Staphylococcus aureus Succinate--CoA ligase (sucD)

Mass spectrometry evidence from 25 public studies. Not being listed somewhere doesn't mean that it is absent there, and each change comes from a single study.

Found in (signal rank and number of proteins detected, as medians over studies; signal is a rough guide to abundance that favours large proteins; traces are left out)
- cultured cells — no. 160 of 1300 (19 studies, middle half 41 to 240)

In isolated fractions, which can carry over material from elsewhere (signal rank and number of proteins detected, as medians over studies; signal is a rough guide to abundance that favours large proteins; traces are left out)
- cultured cells, cytoplasm — no. 23 of 730 (1 study)
- cultured cells, cell surface — no. 130 of 560 (1 study)
- cultured cells, insoluble fraction — no. 160 of 600 (1 study)
- cultured cells, culture medium — no. 260 of 950 (2 studies, 130 to 400)

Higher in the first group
- A549 cell infection environment vs TSB medium [ciprofloxacin-resistant Staphylococcus aureus (strain NCTC 8325 background)]: 1.8-fold (n=3)
- monensin-resistant mutant 1 vs susceptible parent strain [Staphylococcus aureus USA300 JE2 strains grown in Mueller-Hinton broth]: 1.6-fold (n=2)
- monensin-resistant mutant 2 vs susceptible parent strain [Staphylococcus aureus USA300 JE2 strains grown in Mueller-Hinton broth]: 1.3-fold (n=2)
- 6 h vs 3 h of growth [cells of Staphylococcus aureus USA300 LAC grown in TSB]: 2-fold (n=4)
- 16 h vs 3 h of growth [cells of Staphylococcus aureus USA300 LAC grown in TSB]: 2.4-fold (n=4)
- 16 h vs 3 h of growth [secreted proteins from Staphylococcus aureus USA300 LAC cultures grown in TSB]: 3.3-fold (n=4)
- SS1045B (0.5 uM, 18 h) vs DMSO vehicle [culture supernatant (secretome) of methicillin-resistant Staphylococcus aureus MRSA-1369 grown in chemically defined medium]: 1.4-fold (n=3)

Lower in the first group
- 500 µM 2,2-dipyridyl (6 h) vs untreated [Staphylococcus aureus USA300 LAC wild-type cells grown in TSB]: 3.7-fold (n=3)
- cefazolin (16 µg/mL) vs untreated [Staphylococcus aureus USA300 JE2 cultures in BHI broth]: 1.8-fold (n=3)
- growth in milk vs growth on BHI [Staphylococcus aureus JE2 (MRSA) cultures grown on agar]: 1.9-fold (n=5)
- growth in milk vs growth on bovine serum [Staphylococcus aureus JE2 (MRSA) cultures grown on agar]: 1.9-fold (n=5)
- TiO2 nanotube surface vs plain 3D-printed titanium surface [Staphylococcus aureus NCTC 8325 bacteria adhered to 3D-printed Ti-6Al-4V ELI surfaces for 8 h]: 2-fold (n=3)

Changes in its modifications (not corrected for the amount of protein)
- S19 phosphorylation (Q2FZ36): acidic pH 5.5 vs pH 7.4, wild type [Staphylococcus aureus NCTC 8325 cells]: 1.7-fold higher (n=4)